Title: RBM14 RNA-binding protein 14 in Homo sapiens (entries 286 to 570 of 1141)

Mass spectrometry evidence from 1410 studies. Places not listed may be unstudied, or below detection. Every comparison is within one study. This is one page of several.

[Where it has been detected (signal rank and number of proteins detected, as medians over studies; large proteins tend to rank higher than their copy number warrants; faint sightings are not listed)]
  DLD-1 cells | #530 of 3800 (9 studies, middle half 450 to 880)
  dermal microvascular endothelial cells | #710 of 6700 (2 studies, 430 to 980)
  HFF-1 cells (Homo sapiens with Human betaherpesvirus 5) | #620 of 5100 (1 study)
  colon cancer cells | #680 of 6100 (1 study)
  HL-60 cells | #590 of 4600 (6 studies, 310 to 780)
  HLE-B3 cells | #590 of 4600 (1 study)
  LN-229 cells | #470 of 2900 (1 study)
  kidney endothelial cells | #810 of 8500 (1 study)
  Calu-3 cells (Homo sapiens with Severe acute respiratory syndrome coronavirus 2) | #750 of 7400 (4 studies, 210 to 1000)
  leukemic stem/progenitor cells | #780 of 7800 (1 study)
  A1847 cells | #580 of 4400 (1 study)
  H460 cells | #610 of 4800 (2 studies, 510 to 700)
  H1299 cells | #750 of 7300 (3 studies, 460 to 3800)
  nasal epithelium ALI culture (Homo sapiens with Severe acute respiratory syndrome coronavirus 2) | #580 of 4300 (1 study)
  OVCAR-8 cells | #690 of 6000 (3 studies, 580 to 1300)
  WaGa cells (Homo sapiens with Merkel cell polyomavirus) | #570 of 4200 (1 study)
  midbrain organoids | #590 of 4400 (2 studies, 560 to 620)
  enteroids | #700 of 6300 (1 study)
  astrocytes (Homo sapiens with Human immunodeficiency virus 1 with Severe acute respiratory syndrome coronavirus 2) | #660 of 5600 (1 study)
  differentiated SH-SY5Y cells | #320 of 1300 (1 study)
  MRC-5 cells (Homo sapiens with Simian adenovirus Y25 with Severe acute respiratory syndrome coronavirus 2) | #690 of 5900 (1 study)
  PeTa cells | #540 of 3700 (1 study)
  NT2 cells | #700 of 6100 (2 studies, 640 to 760)
  HD-MB03 cells | #590 of 4300 (2 studies, 430 to 750)
  placental villi (Homo sapiens with Zika virus) | #510 of 3200 (1 study)
  BJ-5ta cells | #720 of 6400 (1 study)
  U2OS cells | #620 of 4800 (20 studies, middle half 530 to 700)
  induced neurons | #690 of 5900 (5 studies, 510 to 940)
  activated CD4+ T cells | #530 of 3400 (1 study)
  thymus | #500 of 3100 (1 study)
  HPNE cells | #630 of 4900 (1 study)
  A549-ACE2 cells | #680 of 5700 (3 studies, 670 to 860)
  A549-ACE2 cells (Homo sapiens with Severe acute respiratory syndrome-related coronavirus) | #680 of 5700 (1 study)
  HBEC3-KT cells | #620 of 4600 (1 study)
  A549-ACE2 cells (Homo sapiens with Severe acute respiratory syndrome coronavirus 2) | #690 of 5700 (3 studies, 680 to 730)
  SUM159PT cells | #680 of 5600 (6 studies, 260 to 1200)
  kidney tubular epithelial cells | #870 of 9200 (1 study)
  umbilical cord blood | #430 of 2200 (1 study)
  HepG2 cells | #700 of 5800 (21 studies, middle half 490 to 950)
  EGI-1 cells | #700 of 5800 (1 study)
  AML cells | #700 of 5800 (4 studies, 420 to 1000)
  DAOY cells | #700 of 5900 (2 studies, 560 to 850)
  DU145 cells | #720 of 6200 (2 studies, 610 to 830)
  GAMG cells | #770 of 7000 (2 studies, 460 to 1100)
  lung endothelial cells | #850 of 8500 (1 study)
  A549 cells (Homo sapiens with Simian adenovirus Y25 with Severe acute respiratory syndrome coronavirus 2) | #740 of 6400 (1 study)
  HT-29 cells | #780 of 7100 (6 studies, 460 to 1400)
  nasal epithelium ALI culture | #610 of 4300 (1 study)
  A549 cells (Homo sapiens with Severe acute respiratory syndrome coronavirus 2) | #590 of 4100 (4 studies, 490 to 690)
  placental villi | #530 of 3200 (1 study)
  breast tumor | #530 of 3200 (9 studies, middle half 410 to 720)
  endothelial cells | #620 of 4300 (1 study)
  lung airway cells | #360 of 1500 (1 study)
  CD8+ T cells | #480 of 2600 (3 studies, 470 to 1100)
  PEO1 cells | #740 of 6300 (1 study)
  MEL202 R625G-DEG cells | #840 of 7900 (1 study)
  GP2d cells | #740 of 6200 (1 study)
  Ramos cells | #630 of 4500 (5 studies, 320 to 1200)
  CHLA-266 cells | #500 of 2700 (1 study)
  astrocytes (Homo sapiens with Severe acute respiratory syndrome coronavirus 2) | #710 of 5600 (1 study)
  HFFF2 cells (Homo sapiens with Human betaherpesvirus 5) | #790 of 6800 (1 study)
  colon goblet cells | #780 of 6800 (1 study)
  C1R cells | #450 of 2200 (1 study)
  MOLM-13 cells | #670 of 4800 (4 studies, 150 to 1800)
  H1975 cells | #530 of 3000 (1 study)
  NBL-S cells | #600 of 3900 (1 study)
  MDA-MB-231 cells | #630 of 4200 (39 studies, middle half 510 to 890)
  tonsil | #690 of 5000 (1 study)
  HUVEC-CS cells | #750 of 5900 (1 study)
  NB4 cells | #680 of 4900 (2 studies, 540 to 820)
  Panc 10.05 cells | #720 of 5500 (1 study)
  NCI-H1568 cells | #820 of 7200 (1 study)
  NB1 cells | #890 of 8300 (2 studies, 770 to 1000)
  CHME3 cells | #600 of 3800 (1 study)
  cardiac endothelial cells | #900 of 8400 (1 study)
  143B cells | #660 of 4500 (1 study)
  SW480 and SW620 cells | #590 of 3700 (1 study)
  RD cells (Homo sapiens with Enterovirus A71) | #500 of 2600 (1 study)
  MCF10A cells | #660 of 4500 (10 studies, middle half 610 to 970)
  iPSC-derived cardiomyocyte differentiation culture | #650 of 4400 (1 study)
  MCF7 cells | #630 of 4100 (38 studies, middle half 480 to 810)
  SK-HEP-1 cells | #590 of 3600 (1 study)
  HaCaT cells | #470 of 2300 (10 studies, middle half 400 to 690)
  iPSC-derived neurons | #810 of 6800 (6 studies, 180 to 1300)
  OVSAHO cells | #700 of 5000 (1 study)
  transplanted colon organoids | #680 of 4700 (1 study)
  NLF cells | #590 of 3600 (1 study)
  liver endothelial cells | #910 of 8400 (1 study)
  MKL-1 cells (Homo sapiens with Merkel cell polyomavirus) | #620 of 3900 (1 study)
  Kasumi-1 cells | #670 of 4500 (3 studies, 560 to 790)
  head and neck squamous cell carcinoma tumor | #950 of 9200 (1 study)
  adipose-derived stem cells | #560 of 3100 (1 study)
  cerebral organoids | #740 of 5400 (9 studies, middle half 580 to 930)
  THP-1 macrophages (Homo sapiens with Vaccinia virus) | #850 of 7200 (1 study)
  intrahepatic cholangiocarcinoma cell lines | #520 of 2700 (1 study)
  PC-3 cells | #770 of 5800 (10 studies, middle half 540 to 960)
  NCI-H1650 cells | #580 of 3300 (1 study)
  LS174T cells | #700 of 4700 (2 studies, 510 to 880)
  A673 cells | #780 of 5900 (2 studies, 710 to 850)
  kidney stone | #200 of 400 (1 study)
  Panc-1 cells | #740 of 5300 (9 studies, middle half 660 to 1000)
  ChiPS4 cells | #630 of 3900 (1 study)
  HEK293A cells | #680 of 4400 (1 study)
  endothelial colony forming cells | #930 of 8300 (1 study)
  low-grade serous ovarian carcinoma cell lines | #760 of 5500 (1 study)
  IMR-32 cells | #580 of 3200 (1 study)
  imBMEP-A cells | #610 of 3500 (1 study)
  SW1990 cells | #880 of 7000 (1 study)
  NCI-H23 cells | #770 of 5400 (2 studies, 720 to 820)
  colorectal adenoma | #760 of 5200 (2 studies, 620 to 900)
  epidermal keratinocytes | #610 of 3400 (2 studies, 480 to 750)
  HFFF-TERT fibroblasts (Homo sapiens with Human betaherpesvirus 5) | #880 of 7000 (2 studies, 780 to 980)
  osteoblasts | #890 of 7100 (1 study)
  LGG275 astrocytoma cells | #770 of 5300 (1 study)
  HCA2 fibroblasts | #470 of 2000 (1 study)
  melanoma | #910 of 7300 (3 studies, 860 to 1200)
  WM239A cells | #900 of 7200 (1 study)
  SK-MEL-239 cells | #730 of 4700 (1 study)
  MEG-01 cells | #910 of 7300 (2 studies, 850 to 980)
  iPSC-derived astrocytes | #880 of 6800 (4 studies, 660 to 1700)
  craniopharyngioma | #650 of 3600 (1 study)
  bone marrow plasma cells | #760 of 4900 (2 studies, 330 to 1200)
  HK-2 cells | #730 of 4600 (2 studies, 440 to 1000)
  CaOV3 cells | #770 of 5000 (1 study)
  LM3 cells | #790 of 5300 (1 study)
  LPS141 cells | #890 of 6600 (1 study)
  LS1034 cells | #970 of 7900 (1 study)
  neuroepithelial stem cells | #620 of 3200 (1 study)
  SCC-25 cells | #620 of 3300 (1 study)
  urothelial cells (Homo sapiens with BK polyomavirus) | #950 of 7500 (1 study)
  differentiated neural progenitor cells | #850 of 5900 (1 study)
  OKF6/TERT1 cells | #710 of 4100 (1 study)
  SK-OV-3 cells | #640 of 3400 (6 studies, 340 to 2000)
  bronchial epithelial cells (Homo sapiens with Severe acute respiratory syndrome coronavirus 2) | #810 of 5400 (1 study)
  GSC456 glioblastoma stem cells | #920 of 7000 (1 study)
  Ishikawa cells | #810 of 5400 (2 studies, 670 to 950)
  blood outgrowth endothelial cells | #1000 of 8300 (1 study)
  OE33 cells | #750 of 4600 (2 studies, 380 to 1100)
  LNCaP cells | #780 of 5000 (8 studies, middle half 430 to 910)
  hepatic stellate cells | #890 of 6400 (1 study)
  AC16 cells | #900 of 6500 (2 studies, 500 to 1300)
  cervical squamous cell carcinoma cells | #900 of 6300 (1 study)
  monocytes (Homo sapiens with Zika virus) | #600 of 2800 (1 study)
  coronary artery endothelial cells | #780 of 4700 (3 studies, 560 to 850)
  WPMY-1 cells | #620 of 3100 (1 study)
  Huh1 cells | #860 of 5900 (2 studies, 520 to 1200)
  urothelial cells | #980 of 7500 (1 study)
  RERF-LC-KJ cells | #640 of 3300 (1 study)
  TIG-3 cells | #930 of 6700 (1 study)
  trophectoderm stem cells | #620 of 3000 (1 study)
  RPTEC/TERT1 cells | #660 of 3300 (2 studies, 650 to 660)
  LX-2 cells | #970 of 7300 (2 studies, 500 to 1400)
  KURAMOCHI cells | #810 of 5100 (1 study)
  EBC-1 cells | #800 of 5000 (2 studies, 660 to 950)
  bronchial epithelial cells (Homo sapiens with Severe acute respiratory syndrome-related coronavirus) | #840 of 5400 (1 study)
  renal proximal tubular epithelial cells (Homo sapiens with BK polyomavirus) | #990 of 7500 (1 study)
  adrenal gland | #910 of 6300 (3 studies, 660 to 1900)
  ACHN cells | #670 of 3400 (1 study)
  MO3.13 cells | #490 of 1800 (4 studies, 310 to 1000)
  esophagus | #670 of 3400 (5 studies, 460 to 1100)
  Huh7 cells (Homo sapiens with Zika virus) | #490 of 1800 (1 study)
  neuroblastoma cells | #600 of 2700 (2 studies, 430 to 770)
  iPSC-derived microglia | #940 of 6500 (3 studies, 700 to 2000)
  ovarian tumor | #1000 of 7300 (3 studies, 450 to 1500)
  SUIT-2 cells | #560 of 2300 (2 studies, 520 to 590)
  embryo | #400 of 1200 (1 study)
  renal proximal tubular epithelial cells | #1000 of 7500 (1 study)
  PL45 cells | #580 of 2500 (1 study)
  UMRC-2 cells | #570 of 2400 (1 study)
  SK-MEL-2 cells | #950 of 6600 (1 study)
  lung tumor | #810 of 4700 (5 studies, 560 to 1800)
  HEL cells | #870 of 5500 (1 study)
  H1792 cells | #630 of 2900 (1 study)
  pancreatic duct-like organoids | #850 of 5200 (2 studies, 520 to 1200)
  OV81.2 cells | #1000 of 7200 (1 study)
  monocytes | #640 of 2900 (4 studies, 510 to 770)
  brain organoids (Homo sapiens with Oropouche virus) | #860 of 5200 (1 study)
  A375R cells | #890 of 5600 (1 study)
  WM-266-4 cells | #590 of 2500 (1 study)
  olfactory bulb | #620 of 2700 (1 study)
  HPAF-II cells | #620 of 2700 (3 studies, 550 to 800)
  THP-1 macrophages | #750 of 4000 (10 studies, middle half 560 to 940)
  MRC-5 cells | #710 of 3500 (3 studies, 690 to 1500)
  synovial fibroblasts | #760 of 4100 (2 studies, 320 to 1200)
  KM12SM cells | #990 of 6700 (1 study)
  THP-1 cells (Homo sapiens with Mycobacterium marinum) | #670 of 3100 (1 study)
  HBLAK cells | #600 of 2400 (1 study)
  BT12 cells | #590 of 2400 (1 study)
  amniotic fluid cells | #630 of 2700 (1 study)
  1BR3-hTERT cells | #1000 of 7400 (1 study)
  astrocytes | #770 of 4000 (3 studies, 300 to 1400)
  N/TERT keratinocytes | #840 of 4700 (1 study)
  HEK293T cells (Homo sapiens with Severe acute respiratory syndrome coronavirus 2) | #880 of 5200 (1 study)
  Patu-T cells | #640 of 2800 (1 study)
  ECRF24 cells | #700 of 3300 (1 study)
  Huh7 cells (Homo sapiens with Dengue virus) | #530 of 1800 (1 study)
  HFFF-TERT fibroblasts | #1000 of 6900 (2 studies, 960 to 1100)
  iPSC-derived cardiomyocytes | #840 of 4600 (8 studies, middle half 490 to 1200)
  umbilical vein endothelial cells | #800 of 4100 (6 studies, 550 to 1800)
  ARPE-19 cells | #1000 of 6600 (2 studies, 720 to 1300)
  valve interstitial cells | #1100 of 7600 (1 study)
  NCH82 cells | #630 of 2600 (1 study)
  Caki-2 cells | #710 of 3300 (1 study)
  HFFF-TERT fibroblasts (Homo sapiens with Vaccinia virus) | #1000 of 6900 (2 studies, 950 to 1100)
  HCCLM3 cells | #960 of 5800 (1 study)
  HFFF2 cells | #1000 of 6700 (1 study)
  U-87 MG cells | #900 of 5200 (4 studies, 550 to 1600)
  Huh7 xenograft tumor (Homo sapiens with Mus musculus) | #840 of 4400 (1 study)
  metastatic tumor | #580 of 2100 (1 study)
  metastatic pancreatic ductal adenocarcinoma tumor | #1100 of 7000 (1 study)
  H1688 cells | #590 of 2200 (1 study)
  colon | #830 of 4300 (9 studies, middle half 770 to 1200)
  PC-3 and PC-3M cells | #650 of 2600 (1 study)
  bladder cancer cell lines | #890 of 4900 (1 study)
  oral squamous cell carcinoma | #860 of 4600 (1 study)
  C-33 A cells | #470 of 1400 (1 study)
  fibroblasts (Homo sapiens with Murine respirovirus) | #1100 of 7300 (1 study)
  KM12C cells | #1100 of 6800 (1 study)
  BT-474 cells | #980 of 5800 (4 studies, 470 to 1200)
  cancer-associated fibroblasts | #1100 of 6700 (2 studies, 910 to 1200)
  iPSC-derived cortical neurons | #960 of 5500 (2 studies, 800 to 1100)
  HFF-1 cells | #890 of 4700 (4 studies, 660 to 1300)
  internal thoracic artery endothelial cells | #710 of 3000 (1 study)
  dermal lymphatic endothelial cells | #880 of 4600 (1 study)
  aortic endothelial cells | #1000 of 6100 (2 studies, 800 to 1200)
  frontal lobe | #710 of 3000 (1 study)
  skin-derived mast cells | #840 of 4100 (1 study)
  pericytes | #1100 of 6500 (1 study)
  cholangiocytes | #1100 of 7500 (1 study)
  liver metastasis | #1100 of 7000 (1 study)
  NUGC cells | #630 of 2200 (1 study)
  testis | #820 of 3900 (2 studies, 590 to 1100)
  endometrial organoids | #430 of 1100 (1 study)
  HUVEC | #1100 of 6300 (6 studies, 750 to 1400)
  patient-derived glioblastoma cells | #850 of 4100 (1 study)
  hair shaft | #280 of 440 (1 study)
  H1944 cells | #700 of 2700 (1 study)
  NCI-H838 cells | #760 of 3100 (1 study)
  retinal pigment epithelium | #1100 of 7100 (1 study)
  pancreatic tumor epithelium | #760 of 3200 (1 study)
  fibroblasts | #1000 of 5700 (6 studies, 450 to 1400)
  MUTZ-3 cells | #870 of 4200 (1 study)
  H226 cells | #760 of 3100 (1 study)
  pancreas | #810 of 3600 (6 studies, 270 to 1000)
  limbal epithelial stem cells | #870 of 4100 (1 study)
  cardiac microtissue | #780 of 3300 (1 study)
  pericytes (Homo sapiens with Severe acute respiratory syndrome coronavirus 2) | #1100 of 6500 (1 study)
  HFF-1 cells (Homo sapiens with Monkeypox virus) | #750 of 3000 (1 study)
  HCC827 cells | #920 of 4500 (2 studies, 510 to 1300)
  H4 cells | #990 of 5100 (1 study)
  SU-DIPGXIII cells | #710 of 2600 (1 study)
  bronchial epithelial cells | #860 of 3700 (3 studies, 780 to 1200)
  pancreatic islets | #970 of 4700 (3 studies, 900 to 2000)
  pancreatic stroma | #640 of 2000 (1 study)
  lung | #890 of 3900 (8 studies, middle half 530 to 1200)
  BEAS-2B cells | #1000 of 5100 (2 studies, 960 to 1100)
  Capan-2 cells | #710 of 2400 (3 studies, 580 to 710)
  SiHa cells (Homo sapiens with Human papillomavirus type 16) | #900 of 3900 (1 study)
  olfactory neuroepithelial cells | #780 of 2900 (1 study)
  alveoli | #540 of 1400 (1 study)
  SK-BR-3 cells | #1100 of 5600 (3 studies, 390 to 1400)
  pericytes (Homo sapiens with Human immunodeficiency virus 1 with Severe acute respiratory syndrome coronavirus 2) | #1200 of 6500 (1 study)
  luminal progenitor cells | #1100 of 5800 (1 study)
  OCI-Ly1 cells | #1300 of 7900 (1 study)
  CFPAC-1 cells | #680 of 2200 (2 studies, 600 to 760)
  HPDE cells | #730 of 2500 (1 study)
  RPE1 cells | #800 of 3000 (5 studies, 580 to 1300)
  MCF7-TR cells | #520 of 1300 (1 study)
  cartilage chondrocytes | #810 of 3100 (1 study)
  CD4+ CAR-T cells | #1000 of 5100 (1 study)
  circulating osteoprogenitor cells | #780 of 2900 (1 study)
  RCC4 cells | #1200 of 6300 (1 study)
  ascending colon | #700 of 2300 (1 study)
  NCI-H2030 cells | #1100 of 5600 (2 studies, 1000 to 1200)
  786-O cells | #540 of 1400 (2 studies, 230 to 850)
  NCM460 cells | #540 of 1300 (1 study)
  C3A cells | #870 of 3400 (1 study)
  T47D cells | #970 of 4300 (8 studies, middle half 850 to 1400)
  UPMM3 cells | #840 of 3200 (1 study)
  maternal-fetal contact region | #520 of 1200 (1 study)
  mesenchymal stem cells | #1000 of 4800 (4 studies, 710 to 1800)
  lymphoma cell lines | #1400 of 9100 (1 study)
  glioblastoma cells | #900 of 3600 (7 studies, 470 to 1400)
  92-1 cells | #810 of 2900 (1 study)
  MKN cells | #710 of 2200 (1 study)